Title: Equus caballus UQCRB Cytochrome b-c1 complex subunit 7

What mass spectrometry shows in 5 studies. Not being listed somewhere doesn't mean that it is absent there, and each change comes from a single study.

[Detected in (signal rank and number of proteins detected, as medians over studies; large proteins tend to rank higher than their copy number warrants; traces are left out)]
- right ventricle	#140 of 4600 (1 study)
- left ventricle	#170 of 3600 (2 studies, 120 to 210)
- right atrium	#200 of 3900 (2 studies, 180 to 210)
- left atrium	#220 of 3100 (3 studies, 110 to 370)
- superficial digital flexor tendon	#2000 of 4600 (1 study)
- deep digital flexor tendon	#2100 of 3900 (1 study)
- myofibroblasts	#2000 of 3200 (1 study)
- common digital extensor tendon	#2500 of 3800 (1 study)